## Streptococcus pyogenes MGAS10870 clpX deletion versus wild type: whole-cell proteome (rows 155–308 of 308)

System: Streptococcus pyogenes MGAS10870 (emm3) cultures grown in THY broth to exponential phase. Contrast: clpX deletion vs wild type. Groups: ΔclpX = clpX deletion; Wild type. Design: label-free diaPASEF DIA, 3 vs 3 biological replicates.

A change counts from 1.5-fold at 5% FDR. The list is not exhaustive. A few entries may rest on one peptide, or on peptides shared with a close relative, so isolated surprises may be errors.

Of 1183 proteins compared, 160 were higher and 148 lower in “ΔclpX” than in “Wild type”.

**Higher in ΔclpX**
SpyM3_1199 (B3/B4 tRNA-binding domain-containing protein): 2.1x, 3/3 agree; estA (Putative tributyrin esterase): 2.1x, 3/3 agree; tal (Probable transaldolase): 2.1x, 3/3 agree; SpyM3_1227 (Phage protein): 2.1x, 3/3 agree; SpyM3_1614 (Putative transcriptional regulator (GntR family)): 2.1x, 3/3 agree; SpyM3_0751 (Putative dipeptidase): 2.1x, 3/3 agree; mtsB (ATP-binding protein MtsB, ABC transporter (ATP-binding protein)): 2.1x, 3/3 agree; adh2 (Aldehyde-alcohol dehydrogenase): 2x, 3/3 agree.
dltA (D-alanine--D-alanyl carrier protein ligase): 2x, 3/3 agree; uvrC (UvrABC system protein C): 2x, 3/3 agree; rpoY (DNA-directed RNA polymerase subunit epsilon): 2x, 3/3 agree; addA (ATP-dependent helicase/nuclease subunit A): 2x, 3/3 agree; SpyM3_1590 (Seryl-tRNA synthetase): 2x, 3/3 agree; SpyM3_0124 (Membrane associated protein): 2x, 3/3 agree; SpyM3_0781 (cysteine desulfurase): 1.9x, 3/3 agree; pepQ (Putative Xaa-Pro dipeptidase): 1.9x, 3/3 agree.
SpyM3_1282 (Cupin type-2 domain-containing protein): 1.9x, 3/3 agree; mga (M protein trans-acting positive regulator, multi-gene activator): 1.9x, 3/3 agree; SpyM3_1454 (Putative transcriptional repressor-phage-associated): 1.9x, 3/3 agree; SpyM3_0411 (Phage shock protein PspC N-terminal domain-containing protein): 1.9x, 3/3 agree; SpyM3_0529 (Putative glycosyl transferase): 1.9x, 3/3 agree; prs1 (Ribose-phosphate pyrophosphokinase 1): 1.9x, 3/3 agree; SpyM3_1799 (Putative arsenate reductase): 1.9x, 3/3 agree; pmi (Mannose-6-phosphate isomerase): 1.9x, 3/3 agree.
arcB (Ornithine carbamoyltransferase, catabolic): 1.9x, 3/3 agree; nrdF.1 (Ribonucleoside-diphosphate reductase subunit beta): 1.9x, 3/3 agree; thyA (Thymidylate synthase): 1.9x, 3/3 agree; pyk (Pyruvate kinase): 1.8x, 3/3 agree; SpyM3_0123 (Putative toxic anion resistance protein): 1.8x, 3/3 agree; SpyM3_0317 (Manganese transport regulator): 1.8x, 3/3 agree; accB (Biotin carboxyl carrier protein of acetyl-CoA carboxylase): 1.8x, 3/3 agree; pfl (Formate acetyltransferase): 1.8x, 3/3 agree.
SpyM3_0536 (LysM domain-containing protein): 1.8x, 3/3 agree; ybeY (Endoribonuclease YbeY): 1.8x, 3/3 agree; SpyM3_1665 (Putative transcription regulator): 1.8x, 3/3 agree; SpyM3_1686 (Putative transcriptional regulator (MarR family)): 1.8x, 3/3 agree; SpyM3_0208 (Probable ABC transporter ATP-binding protein SpyM3_0208): 1.8x, 3/3 agree; hit (Putative cell-cycle regulation histidine triad (HIT) protein): 1.8x, 3/3 agree; dexB (Glucan 1,6-alpha-glucosidase): 1.8x, 3/3 agree; pbp2A (Penicillin-binding protein 2a): 1.8x, 3/3 agree.
SpyM3_0894 (Putative transcriptional regulator): 1.7x, 3/3 agree; SpyM3_1714 (Replication-associated recombination protein A): 1.7x, 3/3 agree; spf (Putative ferric uptake regulator): 1.7x, 3/3 agree; polA.1 (DNA polymerase I): 1.7x, 3/3 agree; rexB (ATP-dependent helicase/deoxyribonuclease subunit B): 1.7x, 3/3 agree; SpyM3_0194 (DNA recombination protein): 1.7x, 3/3 agree; rex (Redox-sensing transcriptional repressor Rex): 1.7x, 3/3 agree; SpyM3_1661 (DNA-damage-inducible protein J): 1.7x, 3/3 agree.
cbf (Putative CMP-binding factor): 1.7x, 3/3 agree; SpyM3_0462 (Nucleotide-binding protein SpyM3_0462): 1.7x, 3/3 agree; yesM (Putative two-component sensor histidine kinase): 1.7x, 3/3 agree; tuf (Elongation factor Tu): 1.7x, 3/3 agree; SpyM3_1393 (Nicotinate phosphoribosyltransferase): 1.7x, 3/3 agree; mutM (Formamidopyrimidine-DNA glycosylase): 1.7x, 3/3 agree; dut (dUTP diphosphatase): 1.6x, 3/3 agree; arcC (Carbamate kinase): 1.6x, 3/3 agree.
acoC (Dihydrolipoamide acetyltransferase component of pyruvate dehydrogenase complex): 1.6x, 3/3 agree; SpyM3_0238 (RCK N-terminal domain-containing protein): 1.6x, 3/3 agree; SpyM3_1626 (Band 7 domain-containing protein): 1.6x, 3/3 agree; pepC (Aminopeptidase): 1.6x, 3/3 agree; SpyM3_1057 (Putative transcriptional regulator protein): 1.6x, 3/3 agree; comEB (Putative late competence protein required for DNA binding): 1.6x, 3/3 agree; SpyM3_0231 (Probable transcriptional regulatory protein SpyM3_0231): 1.6x, 3/3 agree; SpyM3_0899 (Alkaline shock response membrane anchor protein AmaP): 1.6x, 3/3 agree.
SpyM3_0209 (Uncharacterized protein): 1.6x, 3/3 agree; punA (Purine nucleoside phosphorylase): 1.6x, 3/3 agree; folK (2-amino-4-hydroxy-6-hydroxymethyldihydropteridine pyrophosphokinase): 1.6x, 3/3 agree; SpyM3_0400 (Hydrolase): 1.6x, 3/3 agree; nadK (NAD kinase): 1.6x, 3/3 agree; SpyM3_0915 (Putative transcriptional regulator (GntR family)): 1.5x, 3/3 agree; eno (Enolase): 1.5x, 3/3 agree; vicR (Transcriptional regulatory protein WalR): 1.5x, 3/3 agree.
pgmA (Phosphoglucomutase): 1.5x, 3/3 agree; sepF (Cell division protein SepF): 1.5x, 3/3 agree.

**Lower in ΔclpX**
trpS (Tryptophan--tRNA ligase): 2.4x, 3/3 agree; SpyM3_0357 (Permease): 2.3x, 3/3 agree; lppC (Putative acid phosphatase): 2.3x, 3/3 agree; sunL (16S rRNA (cytosine(967)-C(5))-methyltransferase): 2.3x, 3/3 agree; SpyM3_0033 (protein-tyrosine-phosphatase): 2.3x, 3/3 agree; mnmG (tRNA uridine 5-carboxymethylaminomethyl modification enzyme MnmG): 2.2x, 3/3 agree; SpyM3_1859 (DUF2179 domain-containing protein): 2.2x, 3/3 agree; SpyM3_1667 (DegV domain-containing protein SpyM3_1667): 2.2x, 3/3 agree; trhO (tRNA uridine(34) hydroxylase): 2.2x, 3/3 agree; scpA (C5a peptidase): 2.2x, 3/3 agree; prgA (Putative surface exclusion protein): 2.2x, 3/3 agree; SpyM3_0104 (Protein F2 like fibronectin-binding protein): 2.1x, 3/3 agree; tyrS (Tyrosine--tRNA ligase): 2.1x, 3/3 agree; recU (Holliday junction resolvase RecU): 2.1x, 3/3 agree; dppD (Nickel import system ATP-binding protein NikD): 2.1x, 3/3 agree; prtS (Putative cell envelope proteinase): 2.1x, 3/3 agree; isp.2 (Immunogenic secreted protein-like protein): 2.1x, 3/3 agree; sclB (Collagen-like protein SclB): 2x, 3/3 agree; SpyM3_1206 (Phage protein): 2x, 3/3 agree; SpyM3_0356 (Permease): 2x, 3/3 agree; rsuA (Pseudouridine synthase): 2x, 3/3 agree; potB (Putative spermidine/putrescine ABC transporter (Permease protein)): 2x, 3/3 agree; SpyM3_0870 (Methyltransferase small domain-containing protein): 2x, 3/3 agree.
SpyM3_1670 (Secreted protein): 2x, 3/3 agree; ciaH (histidine kinase): 2x, 3/3 agree; SpyM3_1220 (Putative major tail shaft protein-phage-associated): 2x, 3/3 agree; rnmV (Ribonuclease M5): 1.9x, 3/3 agree; metG (Methionine--tRNA ligase): 1.9x, 3/3 agree; rimM (Ribosome maturation factor RimM): 1.9x, 3/3 agree; SpyM3_1737 (ABC transporter): 1.9x, 3/3 agree; SpyM3_1226 (Phage protein): 1.9x, 3/3 agree; SpyM3_1602 (Putative transcriptional regulatory protein): 1.9x, 3/3 agree; SpyM3_0867 (Putative sugar ABC transporter (ATP-binding protein)): 1.9x, 3/3 agree; SpyM3_1469 (PepSY domain-containing protein): 1.9x, 3/3 agree; SpyM3_1225 (Putative major capsid/head protein-phage-associated): 1.9x, 3/3 agree; SpyM3_0258 (Putative spoU rRNA Methylase family protein): 1.9x, 3/3 agree; ftsH (ATP-dependent zinc metalloprotease FtsH): 1.9x, 3/3 agree; SpyM3_0475 (Putative hydrolase): 1.9x, 3/3 agree; opuAA (Quaternary amine transport ATP-binding protein): 1.9x, 3/3 agree; pstB1 (Phosphate import ATP-binding protein PstB 1): 1.9x, 3/3 agree; opuABC (Putative glycine-betaine binding permease protein): 1.9x, 3/3 agree; fmt (Methionyl-tRNA formyltransferase): 1.8x, 3/3 agree; pepX (Xaa-Pro dipeptidyl-peptidase): 1.8x, 3/3 agree; SpyM3_0489 (Endonuclease/exonuclease/phosphatase domain-containing protein): 1.8x, 3/3 agree; pstB2 (Phosphate import ATP-binding protein PstB 2): 1.8x, 3/3 agree; SpyM3_0331 (LysM domain-containing protein): 1.8x, 3/3 agree.
pstS (Phosphate-binding protein): 1.8x, 3/3 agree; SpyM3_0154 (Transglutaminase-like domain-containing protein): 1.8x, 3/3 agree; scrA (PTS system sucrose-specific EIIBCA component): 1.8x, 3/3 agree; SpyM3_0035 (Putative acyltransferase): 1.8x, 3/3 agree; SpyM3_1398 (Putative amino acid ABC transproter (Permease protein)): 1.8x, 3/3 agree; SpyM3_1496 (Putative ribosomal protein): 1.8x, 3/3 agree; scrR (Putative sucrose operon repressor): 1.8x, 3/3 agree; SpyM3_1843 (Transglycosylase SLT domain-containing protein): 1.8x, 3/3 agree; rimP (Ribosome maturation factor RimP): 1.7x, 3/3 agree; oppD (Putative oligopeptide ABC transporter, ATP-binding protein): 1.7x, 3/3 agree; SpyM3_0202 (Putative amino acid ABC transporter (ATP-binding protein)): 1.7x, 3/3 agree; SpyM3_0865 (Putative sugar ABC transporter (Permease protein)): 1.7x, 3/3 agree; folD (Bifunctional protein FolD): 1.7x, 3/3 agree; gmk (Guanylate kinase): 1.7x, 3/3 agree; SpyM3_0129 (Streptococcal NAD glycohydrolase inhibitor): 1.7x, 3/3 agree; manM (Putative mannose-specific phosphotransferase system component IIC): 1.7x, 3/3 agree; lacE (PTS system lactose-specific EIICB component): 1.7x, 3/3 agree; sdn (Streptodornase (Sdn)-phage-associated): 1.6x, 3/3 agree; SpyM3_0213 (Putative DD-carboxypeptidase): 1.6x, 3/3 agree; rplS (Large ribosomal subunit protein bL19): 1.6x, 3/3 agree; SpyM3_1021 (UPF0371 protein SpyM3_1021): 1.6x, 3/3 agree; rplN (Large ribosomal subunit protein uL14): 1.6x, 3/3 agree; SpyM3_1795 (DUF2079 domain-containing protein): 1.6x, 3/3 agree.
dppE (Putative dipeptide ABC transporter, ATP-binding protein): 1.6x, 3/3 agree; rpmB (Large ribosomal subunit protein bL28): 1.6x, 3/3 agree; lacB2 (Galactose-6-phosphate isomerase subunit LacB 2): 1.6x, 3/3 agree; potD (Putative spermidine/putrescine ABC transporter (Periplasmic transport protein)): 1.6x, 3/3 agree; SpyM3_1506 (Putative transcription regulator): 1.6x, 3/3 agree; oppF (Oligopeptide transport ATP-binding protein OppF): 1.5x, 3/3 agree; lacG (6-phospho-beta-galactosidase): 1.5x, 3/3 agree; SpyM3_0203 (Putative glutamine-binding periplasmic protein): 1.5x, 3/3 agree; SpyM3_1848 (DUF4115 domain-containing protein): 1.5x, 3/3 agree; SpyM3_1397 (Putative amino acid ABC transport system (ATP-binding protein)): 1.5x, 3/3 agree; SpyM3_0670 (YbbR-like domain-containing protein): 1.5x, 3/3 agree.